== POU6F1 (POU domain, class 6, transcription factor 1) in Homo sapiens ==

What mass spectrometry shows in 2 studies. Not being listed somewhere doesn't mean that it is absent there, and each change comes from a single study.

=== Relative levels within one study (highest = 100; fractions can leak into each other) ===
HLE cells 100, SNU-387 cells 97, HLF cells 83, PH5CH hepatocytes 82, down to Huh7 cells 31
HLE cells 100, SNU-387 cells 97, PH5CM-LTb1 cells 88, PH5CH-LTm cells 86, down to Huh7 cells 31

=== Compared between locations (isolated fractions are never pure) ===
HepG2 cells vs PH5CH hepatocytes [Homo sapiens]: 2.1× lower (n=3)